Title: Complement factor H (LOC790886), Bos taurus

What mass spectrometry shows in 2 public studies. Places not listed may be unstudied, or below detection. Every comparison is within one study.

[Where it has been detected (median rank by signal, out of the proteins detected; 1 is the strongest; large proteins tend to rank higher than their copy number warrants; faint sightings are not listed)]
blood plasma; no. 100 of 180 (1 study)

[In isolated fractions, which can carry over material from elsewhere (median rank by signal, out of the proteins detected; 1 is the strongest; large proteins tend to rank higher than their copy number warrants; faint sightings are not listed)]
ovarian medulla, decellularized extracellular matrix; no. 410 of 2200 (1 study)
ovarian cortex, decellularized extracellular matrix; no. 500 of 1900 (1 study)

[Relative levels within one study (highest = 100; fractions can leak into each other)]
ovarian medulla decellularized extracellular matrix 100, ovarian cortex decellularized extracellular matrix 76, endometrium decellularized extracellular matrix 41, oviduct decellularized extracellular matrix 20